**Hordeum vulgare A0A287N7K1, Serine hydroxymethyltransferase**

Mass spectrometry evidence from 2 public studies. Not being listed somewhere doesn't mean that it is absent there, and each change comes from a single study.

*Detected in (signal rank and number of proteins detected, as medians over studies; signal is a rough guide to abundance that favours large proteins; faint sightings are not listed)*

  root  rank 130 of 1900 (1 study)
  shoot  rank 140 of 1800 (1 study)
  root tip  rank 280 of 3900 (1 study)

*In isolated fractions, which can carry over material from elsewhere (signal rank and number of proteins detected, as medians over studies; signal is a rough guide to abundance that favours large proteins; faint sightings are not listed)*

  root tip, chromosomes  rank 570 of 3400 (1 study)
  root tip, chromosome-depleted fraction  rank 860 of 4200 (1 study)